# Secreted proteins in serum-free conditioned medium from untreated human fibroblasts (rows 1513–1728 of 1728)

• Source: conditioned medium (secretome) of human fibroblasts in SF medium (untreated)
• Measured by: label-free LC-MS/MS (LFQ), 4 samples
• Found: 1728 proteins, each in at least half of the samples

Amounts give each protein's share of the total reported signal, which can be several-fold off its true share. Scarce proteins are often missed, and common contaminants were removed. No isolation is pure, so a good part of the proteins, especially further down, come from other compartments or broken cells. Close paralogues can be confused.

Ubiquitin-like modifier-activating enzyme 5 (UBA5) [Q9GZZ9]: 19 ppm, detected in 3 of 4, known location: cytoplasm and nucleus; Syntaxin-12 (STX12) [Q86Y82]: 19 ppm, detected in 2 of 4, known location: endosome membrane and Golgi; COP9 signalosome complex subunit 8 (COPS8) [Q99627]: 19 ppm, detected in 3 of 4, known location: cytoplasm and nucleus; Nardilysin (NRDC) [O43847]: 19 ppm, known location: mitochondrion and cell projection; Disco-interacting protein 2 homolog B (DIP2B) [Q9P265]: 19 ppm, detected in 2 of 4, known location: cell projection and dendrite; Regulator of nonsense transcripts 1 (UPF1) [Q92900]: 19 ppm, detected in 3 of 4, known location: cytoplasm and p-body; Monocarboxylate transporter 4 (SLC16A3) [O15427]: 18 ppm, detected in 3 of 4, known location: cell membrane and basolateral cell membrane; Bcl-2-associated transcription factor 1 (BCLAF1) [Q9NYF8]: 18 ppm, detected in 3 of 4, known location: cytoplasm and nucleus; F-box only protein 22 (FBXO22) [Q8NEZ5]: 18 ppm, detected in 3 of 4, known location: cytoplasm and nucleus; Enhancer of mRNA-decapping protein 4 (EDC4) [Q6P2E9]: 18 ppm, detected in 3 of 4, known location: cytoplasm and p-body; Lactotransferrin (LTF) [P02788]: 18 ppm, known location: secreted and cytoplasmic granule; Sec1 family domain-containing protein 1 (SCFD1) [Q8WVM8]: 18 ppm, detected in 3 of 4, known location: cytoplasm and endoplasmic reticulum; SAP domain-containing ribonucleoprotein (SARNP) [P82979]: 18 ppm, detected in 3 of 4, known location: nucleus; Protein PRRC2C (PRRC2C) [Q9Y520]: 18 ppm, known location: cytoplasm and stress granule; Diphosphomevalonate decarboxylase (MVD) [P53602]: 18 ppm, known location: cytoplasm; Alpha-ketoglutarate-dependent dioxygenase FTO (FTO) [Q9C0B1]: 18 ppm, known location: nucleus and cytoplasm; Small ribosomal subunit protein uS17 (RPS11) [P62280]: 18 ppm, detected in 2 of 4, known location: cytoplasm and nucleus; Alpha-centractin (ACTR1A) [P61163]: 18 ppm, detected in 3 of 4, known location: cytoplasm and cytoskeleton; Placenta growth factor (PGF) [P49763]: 18 ppm, detected in 2 of 4, known location: secreted; Protein lin-7 homolog C (LIN7C/LIN7A) [Q9NUP9]: 18 ppm, detected in 2 of 4, known location: cell membrane and basolateral cell membrane; U6 snRNA-associated Sm-like protein LSm1 (LSM1) [O15116]: 18 ppm, detected in 3 of 4, known location: cytoplasm and p-body; Pseudouridine-5'-phosphatase (PUDP) [Q08623]: 18 ppm, detected in 2 of 4; Exosome complex component RRP43 (EXOSC8) [Q96B26]: 18 ppm, known location: cytoplasm and nucleus.
Junctional adhesion molecule C (JAM3) [Q9BX67]: 17 ppm, detected in 3 of 4, known location: cell membrane and cell junction; Signal recognition particle receptor subunit alpha (SRPRA) [P08240]: 17 ppm, detected in 2 of 4, known location: endoplasmic reticulum; ATPase GET3 (GET3) [O43681]: 17 ppm, known location: cytoplasm and endoplasmic reticulum; DnaJ homolog subfamily C member 9 (DNAJC9) [Q8WXX5]: 17 ppm, detected in 3 of 4, known location: nucleus and cytoplasm; N-acetylglucosamine-1-phosphodiester alpha-N-acetylglucosaminidase (NAGPA) [Q9UK23]: 17 ppm, known location: Golgi; Ephrin-B3 (EFNB3) [Q15768]: 17 ppm, known location: membrane; tRNA N6-adenosine threonylcarbamoyltransferase (OSGEP) [Q9NPF4]: 17 ppm, detected in 3 of 4, known location: cytoplasm and nucleus; Tyrosine-protein phosphatase non-receptor type 23 (PTPN23) [Q9H3S7]: 17 ppm, detected in 3 of 4, known location: nucleus and cytoplasm; CD276 antigen (CD276) [Q5ZPR3]: 17 ppm, detected in 2 of 4, known location: membrane; Putative E3 ubiquitin-protein ligase UBR7 (UBR7) [Q8N806]: 17 ppm; Antiviral innate immune response receptor RIG-I (RIGI) [O95786]: 17 ppm, known location: cytoplasm and cell projection; Queuine tRNA-ribosyltransferase catalytic subunit 1 (QTRT1) [Q9BXR0]: 16 ppm, detected in 3 of 4, known location: cytoplasm and mitochondrion; Ubiquitin recognition factor in ER-associated degradation protein 1 (UFD1) [Q92890]: 16 ppm, detected in 3 of 4, known location: nucleus and cytoplasm; eIF5-mimic protein 1 (BZW2) [Q9Y6E2]: 16 ppm, detected in 3 of 4, known location: cytoplasm; Histone H2B type 3-B (H2BC26/H2BC21/H2BC3/…) [Q8N257]: 16 ppm, detected in 2 of 4, known location: nucleus and chromosome; Eukaryotic translation initiation factor 5 (EIF5) [P55010]: 16 ppm, detected in 2 of 4, known location: cytoplasm; Myoferlin (MYOF) [Q9NZM1]: 16 ppm, detected in 3 of 4, known location: cell membrane and nucleus; Contactin-associated protein-like 3B (CNTNAP3B/CNTNAP3) [Q96NU0]: 16 ppm, known location: membrane; Haloacid dehalogenase-like hydrolase domain-containing protein 2 (HDHD2) [Q9H0R4]: 16 ppm; Glutathione S-transferase Mu 3 (GSTM3) [P21266]: 16 ppm, detected in 2 of 4, known location: cytoplasm; COP9 signalosome complex subunit 3 (COPS3) [Q9UNS2]: 16 ppm, detected in 2 of 4, known location: cytoplasm and nucleus; Kynurenine--oxoglutarate transaminase 3 (KYAT3) [Q6YP21]: 16 ppm, detected in 3 of 4; AH receptor-interacting protein (AIP) [O00170]: 15 ppm, detected in 2 of 4, known location: cytoplasm.
Chondroitin sulfate synthase 2 (CHPF) [Q8IZ52]: 15 ppm, known location: Golgi and cytoplasm; Nuclear receptor 2C2-associated protein (NR2C2AP) [Q86WQ0]: 15 ppm, detected in 3 of 4, known location: nucleus; Ras-related protein Rab-1A (RAB1A) [P62820]: 15 ppm, known location: Golgi and endoplasmic reticulum; Noggin (NOG) [Q13253]: 15 ppm, detected in 2 of 4, known location: secreted; Complement C3 (C3) [P01024]: 15 ppm, detected in 3 of 4, known location: secreted and cell surface; Tetraspanin-4 (TSPAN4) [O14817]: 15 ppm, detected in 2 of 4, known location: cell membrane; Sorting nexin-27 (SNX27) [Q96L92]: 15 ppm, known location: early endosome membrane and cytoplasm; Guanine nucleotide-binding protein G(i) subunit alpha-3 (GNAI3) [P08754]: 15 ppm, detected in 3 of 4, known location: cytoplasm and cell membrane; CD70 antigen (CD70) [P32970]: 14 ppm, detected in 3 of 4, known location: cell membrane; Glutamine--fructose-6-phosphate aminotransferase [isomerizing] 2 (GFPT2) [O94808]: 14 ppm, detected in 3 of 4; E3 SUMO-protein ligase RanBP2 (RANBP2) [P49792]: 14 ppm, detected in 2 of 4, known location: nucleus and nuclear pore complex; DNA-directed RNA polymerase II subunit RPB7 (POLR2G) [P62487]: 14 ppm, detected in 2 of 4, known location: nucleus; Cleavage and polyadenylation specificity factor subunit 3 (CPSF3) [Q9UKF6]: 14 ppm, detected in 3 of 4, known location: nucleus; Probable ATP-dependent RNA helicase DDX5 (DDX5) [P17844]: 14 ppm, detected in 3 of 4, known location: nucleus and nucleolus; Putative heat shock protein HSP 90-beta 2 (HSP90AB2P) [Q58FF8]: 14 ppm, detected in 2 of 4, known location: cytoplasm; Melanoma-associated antigen B2 (MAGEB2) [O15479]: 14 ppm; Pyrroline-5-carboxylate reductase 3 (PYCR3) [Q53H96]: 14 ppm, detected in 2 of 4, known location: cytoplasm; Adenine phosphoribosyltransferase (APRT) [P07741]: 13 ppm, detected in 2 of 4, known location: cytoplasm; CCA tRNA nucleotidyltransferase 1, mitochondrial (TRNT1) [Q96Q11]: 13 ppm, detected in 2 of 4, known location: mitochondrion and cytoplasm; PEST proteolytic signal-containing nuclear protein (PCNP) [Q8WW12]: 13 ppm, detected in 2 of 4, known location: nucleus; Low-density lipoprotein receptor-related protein 6 (LRP6) [O75581]: 13 ppm, detected in 3 of 4, known location: cell membrane and endoplasmic reticulum; Lysosomal alpha-glucosidase (GAA) [P10253]: 13 ppm, detected in 3 of 4, known location: lysosome; Aldo-keto reductase family 1 member C1 (AKR1C1/AKR1C2) [Q04828]: 13 ppm, detected in 2 of 4, known location: cytoplasm and cytosol.
Paraspeckle component 1 (PSPC1) [Q8WXF1]: 13 ppm, known location: nucleus and nucleolus; Guanine nucleotide-binding protein subunit alpha-11 (GNA11) [P29992]: 13 ppm, detected in 3 of 4, known location: cell membrane and cytoplasm; Syntaxin-4 (STX4) [Q12846]: 13 ppm, detected in 3 of 4, known location: cell membrane and cell projection; Enoyl-CoA delta isomerase 1, mitochondrial (ECI1) [P42126]: 13 ppm, known location: mitochondrion; Splicing factor 3A subunit 3 (SF3A3) [Q12874]: 13 ppm, detected in 3 of 4, known location: nucleus; Epithelial discoidin domain-containing receptor 1 (DDR1) [Q08345]: 13 ppm, detected in 3 of 4, known location: cell membrane and secreted; Succinate--CoA ligase [ADP/GDP-forming] subunit alpha, mitochondrial (SUCLG1) [P53597]: 13 ppm, detected in 3 of 4, known location: mitochondrion; Ethylmalonyl-CoA decarboxylase (ECHDC1) [Q9NTX5]: 13 ppm, detected in 2 of 4, known location: cytoplasm and cytosol; Enoyl-CoA hydratase, mitochondrial (ECHS1) [P30084]: 13 ppm, known location: mitochondrion; Pleckstrin homology-like domain family A member 1 (PHLDA1) [Q8WV24]: 13 ppm, known location: cytoplasm and cytoplasmic vesicle; Nesprin-1 (SYNE1) [E7ENN3]: 13 ppm, detected in 2 of 4; Protein enabled homolog (ENAH) [Q8N8S7]: 13 ppm, detected in 3 of 4, known location: cytoplasm and cytoskeleton; Phosphatidylinositol-binding clathrin assembly protein (PICALM) [Q13492]: 13 ppm, known location: cell membrane and membrane; Elongation factor Tu, mitochondrial (TUFM) [P49411]: 13 ppm, detected in 2 of 4, known location: mitochondrion; tRNA (guanine-N(7)-)-methyltransferase non-catalytic subunit WDR4 (WDR4) [P57081]: 13 ppm, known location: nucleus and chromosome; Casein kinase II subunit alpha (CSNK2A1/CSNK2A3) [P68400]: 13 ppm, detected in 2 of 4, known location: nucleus; Tumor necrosis factor receptor superfamily member 1A (TNFRSF1A) [P19438]: 13 ppm, detected in 3 of 4, known location: cell membrane and Golgi; Gelsolin (GSN) [P06396]: 13 ppm, detected in 2 of 4, known location: cytoplasm and cytoskeleton; Putative peptidyl-tRNA hydrolase PTRHD1 (PTRHD1) [Q6GMV3]: 12 ppm, detected in 2 of 4; Extended synaptotagmin-1 (ESYT1) [Q9BSJ8]: 12 ppm, detected in 3 of 4, known location: endoplasmic reticulum and cell membrane; Adenosine deaminase (ADA) [P00813]: 12 ppm, known location: cell membrane and cell junction; Ubiquitin-conjugating enzyme E2 H (UBE2H) [P62256]: 12 ppm, detected in 3 of 4; Golgin subfamily B member 1 (GOLGB1) [Q14789]: 12 ppm, detected in 2 of 4, known location: Golgi.
Tumor necrosis factor receptor superfamily member 6 (FAS) [P25445]: 12 ppm, detected in 3 of 4, known location: cell membrane and membrane raft; Succinyl-CoA:3-ketoacid coenzyme A transferase 1, mitochondrial (OXCT1) [P55809]: 12 ppm, detected in 3 of 4, known location: mitochondrion; Osteoclast-stimulating factor 1 (OSTF1) [Q92882]: 12 ppm, detected in 2 of 4, known location: cytoplasm; Sorting nexin-1 (SNX1) [Q13596]: 12 ppm, detected in 2 of 4, known location: endosome membrane and Golgi; V-type proton ATPase subunit E 1 (ATP6V1E1/ATP6V1E2) [P36543]: 12 ppm, detected in 2 of 4, known location: apical cell membrane and cytoplasmic vesicle; Liprin-beta-1 (PPFIBP1) [Q86W92]: 12 ppm, detected in 3 of 4, known location: cytoplasm and cell cortex; ADP-ribosylation factor-like protein 3 (ARL3) [P36405]: 12 ppm, detected in 3 of 4, known location: Golgi and cytoplasm; Endophilin-A2 (SH3GL1) [Q99961]: 12 ppm, detected in 3 of 4, known location: cytoplasm and early endosome membrane; Regulator of microtubule dynamics protein 1 (RMDN1) [Q96DB5]: 12 ppm, detected in 3 of 4, known location: cytoplasm and cytoskeleton; Calretinin (CALB2) [P22676]: 12 ppm, detected in 2 of 4, known location: synapse and cell projection; Cadherin EGF LAG seven-pass G-type receptor 1 (CELSR1) [Q9NYQ6]: 11 ppm, detected in 2 of 4, known location: cell membrane; Collagen alpha-1(IV) chain (COL4A1) [P02462]: 11 ppm, detected in 3 of 4, known location: secreted and extracellular space; Ubiquitin-like modifier-activating enzyme ATG7 (ATG7) [O95352]: 11 ppm, detected in 3 of 4, known location: cytoplasm and preautophagosomal structure; Elongator complex protein 1 (ELP1) [O95163]: 11 ppm, detected in 3 of 4, known location: cytoplasm and nucleus; Thiamine-triphosphatase (THTPA) [Q9BU02]: 11 ppm, detected in 2 of 4, known location: cytoplasm; Dipeptidyl peptidase 2 (DPP7) [Q9UHL4]: 11 ppm, detected in 3 of 4, known location: lysosome and cytoplasmic vesicle; Leucine-rich repeat-containing protein 47 (LRRC47) [Q8N1G4]: 11 ppm, detected in 3 of 4; 28S rRNA (cytosine(4447)-C(5))-methyltransferase (NOP2) [P46087]: 11 ppm, detected in 2 of 4, known location: nucleus and nucleolus; Cystathionine gamma-lyase (CTH) [P32929]: 11 ppm, detected in 2 of 4, known location: cytoplasm; Tensin-3 (TNS3) [Q68CZ2]: 11 ppm, detected in 3 of 4, known location: cell junction and focal adhesion; Large proline-rich protein BAG6 (BAG6) [P46379]: 11 ppm, detected in 2 of 4, known location: cytoplasm and cytosol; U2 snRNP-associated SURP motif-containing protein (U2SURP) [O15042]: 11 ppm, detected in 3 of 4, known location: nucleus; 26S proteasome non-ATPase regulatory subunit 9 (PSMD9) [O00233]: 11 ppm.
Branched-chain-amino-acid aminotransferase, mitochondrial (BCAT2) [O15382]: 11 ppm, detected in 2 of 4, known location: mitochondrion; Cullin-4A (CUL4A) [Q13619]: 10 ppm, detected in 2 of 4; 5'-3' exoribonuclease 2 (XRN2) [Q9H0D6]: 10 ppm, detected in 2 of 4, known location: nucleus and nucleolus; Protein LYRIC (MTDH) [Q86UE4]: 10 ppm, detected in 3 of 4, known location: endoplasmic reticulum and nucleus; BTB/POZ domain-containing protein KCTD12 (KCTD12) [Q96CX2]: 10 ppm, detected in 3 of 4, known location: presynaptic cell membrane and postsynaptic cell membrane; Cytoplasmic dynein 1 light intermediate chain 1 (DYNC1LI1) [Q9Y6G9]: 10 ppm, detected in 2 of 4, known location: cytoplasm and chromosome; High mobility group protein HMGI-C (HMGA2) [P52926]: 10 ppm, detected in 3 of 4, known location: nucleus; Syntaxin-binding protein 1 (STXBP1) [P61764]: 10 ppm, detected in 2 of 4, known location: cytoplasm and cytosol; Prolyl endopeptidase-like (PREPL) [Q4J6C6]: 10 ppm, detected in 2 of 4, known location: cytoplasm and cytosol; RNA 3'-terminal phosphate cyclase (RTCA) [O00442]: 9.9 ppm, detected in 3 of 4, known location: nucleus and nucleoplasm; Tissue alpha-L-fucosidase (FUCA1) [P04066]: 9.8 ppm, detected in 3 of 4, known location: lysosome; Regulator of G-protein signaling 10 (RGS10) [O43665]: 9.7 ppm, detected in 3 of 4, known location: cytoplasm and cytosol; CWF19-like protein 1 (CWF19L1) [Q69YN2]: 9.7 ppm, detected in 2 of 4; Tubulin alpha-3E chain (TUBA3E) [Q6PEY2]: 9.6 ppm, detected in 3 of 4, known location: cytoplasm and cytoskeleton; Tubulin beta-8 chain (TUBB8) [Q3ZCM7]: 9.5 ppm, detected in 2 of 4, known location: cytoplasm and cytoskeleton; Nuclear pore complex protein Nup93 (NUP93) [Q8N1F7]: 9.5 ppm, detected in 2 of 4, known location: nucleus and nuclear pore complex; Proteasome inhibitor PI31 subunit (PSMF1) [Q92530]: 9.4 ppm, detected in 2 of 4, known location: cytoplasm and endoplasmic reticulum; Activin receptor type-1 (ACVR1) [Q04771]: 9.4 ppm, detected in 2 of 4, known location: membrane; Density-regulated protein (DENR) [O43583]: 9.4 ppm, detected in 2 of 4, known location: cytoplasm; Thioredoxin-like protein 4A (TXNL4A) [P83876]: 9.3 ppm, detected in 2 of 4, known location: nucleus; Kinesin-like protein KIF23 (KIF23) [Q02241]: 9.2 ppm, detected in 3 of 4, known location: nucleus and cytoplasm; ATP-dependent RNA helicase DDX19A (DDX19A/DDX19B) [Q9NUU7]: 9.1 ppm, detected in 2 of 4, known location: cytoplasm and nucleus; Thymidylate synthase (TYMS) [P04818]: 8.8 ppm, detected in 2 of 4, known location: nucleus and cytoplasm.
Protein O-mannose kinase (POMK) [Q9H5K3]: 8.8 ppm, detected in 2 of 4, known location: endoplasmic reticulum; V-type proton ATPase subunit H (ATP6V1H) [Q9UI12]: 8.7 ppm, detected in 2 of 4, known location: cytoplasmic vesicle and clathrin-coated vesicle membrane; Large ribosomal subunit protein eL32 (RPL32) [P62910]: 8.6 ppm, detected in 2 of 4, known location: cytoplasm; Ubiquitin-protein ligase E3A (UBE3A) [Q05086]: 8.6 ppm, detected in 2 of 4, known location: cytoplasm and nucleus; Developmentally-regulated GTP-binding protein 1 (DRG1) [Q9Y295]: 8.4 ppm, detected in 3 of 4, known location: nucleus and cytoplasm; Alpha-1,3-mannosyl-glycoprotein 4-beta-N-acetylglucosaminyltransferase B (MGAT4B) [Q9UQ53]: 8.4 ppm, known location: Golgi; Poly(A) polymerase alpha (PAPOLA) [P51003]: 8.4 ppm, detected in 2 of 4, known location: cytoplasm and nucleus; Plasma membrane calcium-transporting ATPase 4 (ATP2B4) [P23634]: 8.4 ppm, detected in 2 of 4, known location: cell membrane and cell projection; Vesicle-associated membrane protein-associated protein B/C (VAPB) [O95292]: 8.2 ppm, detected in 2 of 4, known location: endoplasmic reticulum; SH2/SH3 adapter protein NCK1 (NCK1) [P16333]: 8.2 ppm, detected in 2 of 4, known location: cytoplasm and endoplasmic reticulum; E3 ubiquitin-protein ligase UBR1 (UBR1) [Q8IWV7]: 8.1 ppm, detected in 2 of 4, known location: cytoplasm and cytosol; Insulin-like growth factor-binding protein 3 (IGFBP3) [P17936]: 7.9 ppm, detected in 2 of 4, known location: secreted and nucleus; Dynamin-2 (DNM2) [P50570]: 7.8 ppm, detected in 2 of 4, known location: cytoplasm and cytoskeleton; Serine/threonine-protein phosphatase PP1-gamma catalytic subunit (PPP1CC) [P36873]: 7.8 ppm, detected in 2 of 4, known location: cytoplasm and nucleus; Heat shock protein 75 kDa, mitochondrial (TRAP1) [Q12931]: 7.6 ppm, detected in 2 of 4, known location: mitochondrion; Transcription factor BTF3 (BTF3) [P20290]: 7.4 ppm, detected in 2 of 4, known location: cytoplasm and nucleus; Collagen alpha-1(V) chain (COL5A1) [P20908]: 7.3 ppm, detected in 3 of 4, known location: secreted and extracellular space; Transcription elongation regulator 1 (TCERG1) [O14776]: 7.3 ppm, detected in 2 of 4, known location: nucleus; NAD-dependent malic enzyme, mitochondrial (ME2) [P23368]: 7.2 ppm, detected in 2 of 4, known location: mitochondrion; Aminoacyl tRNA synthase complex-interacting multifunctional protein 2 (AIMP2) [Q13155]: 7.2 ppm, detected in 2 of 4, known location: cytoplasm and cytosol; Alpha-amylase 2B (AMY2B) [P19961]: 7.2 ppm, detected in 2 of 4, known location: secreted; Deoxyhypusine synthase (DHPS) [P49366]: 7.1 ppm, detected in 2 of 4; Guanosine-3',5'-bis(diphosphate) 3'-pyrophosphohydrolase MESH1 (HDDC3) [Q8N4P3]: 7.1 ppm, detected in 2 of 4.
Beta-parvin (PARVB) [Q9HBI1]: 7 ppm, detected in 2 of 4, known location: cell junction and focal adhesion; Interferon-induced 35 kDa protein (IFI35) [P80217]: 7 ppm, detected in 3 of 4, known location: cytoplasm and nucleus; Protein PRRC2A (PRRC2A) [P48634]: 7 ppm, detected in 2 of 4, known location: cytoplasm and nucleus; GTP-binding protein Rheb (RHEB) [Q15382]: 7 ppm, detected in 2 of 4, known location: endomembrane system and lysosome; Protein S100-A10 (S100A10) [P60903]: 6.9 ppm, detected in 2 of 4; Armadillo repeat-containing protein 10 (ARMC10) [Q8N2F6]: 6.9 ppm, detected in 2 of 4, known location: endoplasmic reticulum and mitochondrion; Ras-related protein Rab-13 (RAB13) [P51153]: 6.9 ppm, detected in 2 of 4, known location: cell membrane and cytoplasmic vesicle membrane; Lysosomal acid lipase/cholesteryl ester hydrolase (LIPA) [P38571]: 6.7 ppm, detected in 2 of 4, known location: lysosome; NudC domain-containing protein 3 (NUDCD3) [Q8IVD9]: 6.6 ppm, detected in 2 of 4; Legumain (LGMN) [Q99538]: 6.6 ppm, detected in 2 of 4, known location: lysosome; Tight junction protein 2 (TJP2) [Q9UDY2]: 6.4 ppm, detected in 2 of 4, known location: cell junction and adherens junction; Gephyrin (GPHN) [Q9NQX3]: 6.4 ppm, detected in 2 of 4, known location: postsynaptic cell membrane and cell membrane; Single-stranded DNA-binding protein, mitochondrial (SSBP1) [Q04837]: 6.3 ppm, detected in 2 of 4, known location: mitochondrion; Iduronate 2-sulfatase (IDS) [P22304]: 6.2 ppm, detected in 2 of 4, known location: lysosome; Mitochondrial import receptor subunit TOM70 (TOMM70) [O94826]: 6 ppm, detected in 2 of 4, known location: mitochondrion; Dual specificity mitogen-activated protein kinase kinase 2 (MAP2K2) [P36507]: 6 ppm, detected in 2 of 4, known location: cytoplasm and membrane; A-kinase anchor protein 13 (AKAP13) [Q12802]: 5.9 ppm, detected in 2 of 4, known location: cytoplasm and cytosol; Geranylgeranyl transferase type-1 subunit beta (PGGT1B) [P53609]: 5.8 ppm, detected in 2 of 4; Dystonin (DST) [Q03001]: 5.8 ppm, detected in 2 of 4, known location: cytoplasm and cytoskeleton; COP9 signalosome complex subunit 5 (COPS5) [Q92905]: 5.8 ppm, detected in 2 of 4, known location: cytoplasm and cytosol; Glycogen debranching enzyme (AGL) [P35573]: 5.7 ppm, known location: cytoplasm; Target of Nesh-SH3 (ABI3BP) [Q7Z7G0]: 5.5 ppm, detected in 2 of 4, known location: secreted; DNA replication licensing factor MCM3 (MCM3) [P25205]: 5.5 ppm, detected in 2 of 4, known location: nucleus and chromosome.
Ubiquitin-conjugating enzyme E2 C (UBE2C) [O00762]: 5.4 ppm, detected in 2 of 4; Plexin domain-containing protein 2 (PLXDC2) [Q6UX71]: 5.4 ppm, detected in 2 of 4, known location: membrane; Proprotein convertase subtilisin/kexin type 5 (PCSK5) [Q92824]: 5.4 ppm, detected in 2 of 4, known location: secreted and endomembrane system; Reticulon-4 receptor-like 1 (RTN4RL1) [Q86UN2]: 5.3 ppm, detected in 2 of 4, known location: cell membrane and membrane raft; PHD finger-like domain-containing protein 5A (PHF5A) [Q7RTV0]: 4.9 ppm, detected in 2 of 4, known location: nucleus; Vacuolar protein sorting-associated protein 37B (VPS37B) [Q9H9H4]: 4.9 ppm, detected in 2 of 4, known location: late endosome membrane; BAR/IMD domain-containing adapter protein 2 (BAIAP2) [Q9UQB8]: 4.8 ppm, detected in 2 of 4, known location: cytoplasm and membrane; SEC14-like protein 2 (SEC14L2) [O76054]: 4.7 ppm, detected in 2 of 4, known location: cytoplasm and nucleus; Extracellular sulfatase Sulf-2 (SULF2) [Q8IWU5]: 4.7 ppm, detected in 2 of 4, known location: endoplasmic reticulum and Golgi; Nucleoprotein TPR (TPR) [P12270]: 4.7 ppm, detected in 2 of 4, known location: nucleus and nuclear pore complex; Neurogenic locus notch homolog protein 1 (NOTCH1) [P46531]: 4.7 ppm, detected in 2 of 4, known location: cell membrane and late endosome membrane; DNA dC->dU-editing enzyme APOBEC-3C (APOBEC3C) [Q9NRW3]: 4.5 ppm, detected in 2 of 4, known location: nucleus and cytoplasm; BUB3-interacting and GLEBS motif-containing protein ZNF207 (ZNF207) [O43670]: 4.4 ppm, detected in 2 of 4, known location: nucleus and chromosome; Glycine cleavage system H protein, mitochondrial (GCSH) [P23434]: 4.4 ppm, detected in 2 of 4, known location: mitochondrion; Insulin-like growth factor 2 mRNA-binding protein 2 (IGF2BP2) [Q9Y6M1]: 4.3 ppm, detected in 2 of 4, known location: nucleus and cytoplasm; Diablo IAP-binding mitochondrial protein (DIABLO) [Q9NR28]: 4.2 ppm, detected in 2 of 4, known location: mitochondrion and cytoplasm; Pre-mRNA-processing-splicing factor 8 (PRPF8) [Q6P2Q9]: 4.2 ppm, detected in 2 of 4, known location: nucleus; Chaperone Ric-8A (RIC8A) [Q9NPQ8]: 4.1 ppm, detected in 2 of 4, known location: cytoplasm and cell cortex; Epidermal growth factor receptor substrate 15-like 1 (EPS15L1) [Q9UBC2]: 3.9 ppm, detected in 2 of 4, known location: cell membrane and nucleus; Eukaryotic translation initiation factor 4B (EIF4B) [P23588]: 3.8 ppm, detected in 2 of 4; AP-2 complex subunit sigma (AP2S1) [P53680]: 3.7 ppm, detected in 2 of 4, known location: cell membrane and membrane; Xylulose kinase (XYLB) [O75191]: 3.7 ppm, detected in 2 of 4; CCR4-NOT transcription complex subunit 1 (CNOT1) [A5YKK6]: 3.6 ppm, detected in 2 of 4, known location: cytoplasm and p-body.
ADP-ribosylation factor 6 (ARF6) [P62330]: 3.5 ppm, detected in 2 of 4, known location: cytoplasm and cytosol; Adipose-secreted signaling protein (ADISSP) [Q9GZN8]: 2.8 ppm, detected in 2 of 4, known location: secreted; Trans-Golgi network integral membrane protein 2 (TGOLN2) [O43493]: 2.6 ppm, detected in 2 of 4, known location: cell membrane and Golgi; Cullin-5 (CUL5) [Q93034]: 2.6 ppm, detected in 2 of 4, known location: nucleus; Parafibromin (CDC73) [Q6P1J9]: 2.4 ppm, detected in 2 of 4, known location: nucleus; BRISC and BRCA1-A complex member 1 (BABAM1) [Q9NWV8]: 2.1 ppm, detected in 2 of 4, known location: cytoplasm and nucleus; Beta-arrestin-1 (ARRB1) [P49407]: 1.8 ppm, detected in 2 of 4, known location: cytoplasm and nucleus; Nucleoside diphosphate kinase A (NME1) [P15531]: 1.4 ppm, detected in 2 of 4, known location: cytoplasm and nucleus; Serotransferrin (TF) [P02787]: 0.35 ppm, known location: secreted.